== TG 16:0_44:8 ==

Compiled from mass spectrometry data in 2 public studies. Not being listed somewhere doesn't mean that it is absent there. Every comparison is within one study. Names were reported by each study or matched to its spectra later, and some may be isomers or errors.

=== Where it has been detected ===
- liver (Mus musculus)	1 study
- liver tumor (Mus musculus)	1 study

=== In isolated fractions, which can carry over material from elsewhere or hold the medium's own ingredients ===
- SH-SY5Y cells, endolysosomes (Homo sapiens)	1 study

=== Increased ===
- liver of adult male C57BL/6N mice | high fat diet vs control diet, both PBS injected | 7.9x (n=4)
- hepatocellular carcinoma tumor tissue of adult male C57BL/6N mice vs liver of adult male C57BL/6N mice | tumor vs adjacent liver, high fat diet with diethylnitrosamine | 3.3x (n=4)